## Serum tryptophan metabolites in mice with adenine diet-induced chronic kidney disease versus casein-fed controls

Adult male and female C57BL/6J mice were fed a casein diet with added adenine for about eight weeks to cause chronic kidney disease. Adenine is converted to the poorly soluble 2,8-dihydroxyadenine, which crystallises in the renal tubules and causes injury and fibrosis. The mice were returned to the plain casein diet for two weeks before serum was collected, while controls ate the casein diet throughout. A targeted panel measured tryptophan, its kynurenine and serotonin products, and the gut-derived solutes indoxyl sulfate, indole-3-acetate and p-cresol sulfate.

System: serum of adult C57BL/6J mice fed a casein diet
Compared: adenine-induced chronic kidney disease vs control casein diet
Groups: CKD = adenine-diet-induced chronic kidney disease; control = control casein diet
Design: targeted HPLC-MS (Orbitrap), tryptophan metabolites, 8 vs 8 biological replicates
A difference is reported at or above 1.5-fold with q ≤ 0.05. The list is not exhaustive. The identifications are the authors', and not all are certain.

Of 9 compounds tested, 3 were higher and none lower in “CKD” than in “control”.

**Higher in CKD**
name,fold_change,same_direction_in,q
p-Cresol sulfate,2.5-fold,8/8,0.0003
Indoxyl sulfate,2.1-fold,8/8,0.003
Kynurenic acid,1.7-fold,8/8,0.02

The compounds higher in CKD serum are p-cresol sulfate, indoxyl sulfate and kynurenic acid. All three are protein-bound uremic toxins that the kidney normally clears, so they build up when filtration and tubular secretion fail. Both groups combine males and females, and sex differences were not examined.